AAR2 (Protein AAR2 homolog), Gallus gallus [F1P5Y2]

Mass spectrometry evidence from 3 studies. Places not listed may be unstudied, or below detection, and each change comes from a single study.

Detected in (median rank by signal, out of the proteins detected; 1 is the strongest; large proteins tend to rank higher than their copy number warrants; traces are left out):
* midbrain: rank 1300 of 5800 (1 study)
* DT40 cells: rank 3200 of 5100 (2 studies, 2900 to 3600)

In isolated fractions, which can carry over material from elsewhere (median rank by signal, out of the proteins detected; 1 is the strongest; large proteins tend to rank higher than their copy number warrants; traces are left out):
* DT40 cells, chromatin: rank 1600 of 5700 (1 study)